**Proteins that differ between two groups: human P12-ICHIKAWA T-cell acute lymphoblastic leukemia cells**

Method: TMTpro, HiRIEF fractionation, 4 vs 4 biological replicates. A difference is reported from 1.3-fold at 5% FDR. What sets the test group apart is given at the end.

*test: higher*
CEBPB (CCAAT/enhancer-binding protein beta): 1.9-fold, 4/4 agree; HDAC9 (Histone deacetylase 9): 1.9-fold, 4/4 agree; JUN (Transcription factor Jun): 1.8-fold, 4/4 agree; SESN2 (Sestrin-2): 1.7-fold, 4/4 agree; BTG1 (Protein BTG1): 1.6-fold, 4/4 agree; ATF3 (Cyclic AMP-dependent transcription factor ATF-3): 1.6-fold, 4/4 agree; TYMP (Thymidine phosphorylase): 1.6-fold, 4/4 agree; GPT2 (Alanine aminotransferase 2): 1.5-fold, 4/4 agree; TESPA1 (Protein TESPA1): 1.4-fold, 4/4 agree; DUSP6 (Dual specificity protein phosphatase 6): 1.4-fold, 4/4 agree; CTH (Cystathionine gamma-lyase): 1.4-fold, 4/4 agree.

The comparison: triciribine (6 h) vs DMSO (6 h). Human P12-ICHIKAWA T-cell acute lymphoblastic leukemia cells were exposed for 6 h to 1 µM triciribine or DMSO vehicle, and their whole-cell proteomes were compared. Triciribine is usually described as an Akt inhibitor, but in this study it did not consistently suppress Akt signaling. Instead, it must be phosphorylated by adenosine kinase to become active, and the resulting monophosphate acts broadly on nucleotide metabolism, DNA replication and translation.

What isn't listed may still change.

Few proteins pass the significance test at this early time, and all of those rise. Several, including SESN2, GPT2, CTH, CEBPB and ATF3, are known targets of the ATF4-driven integrated stress response.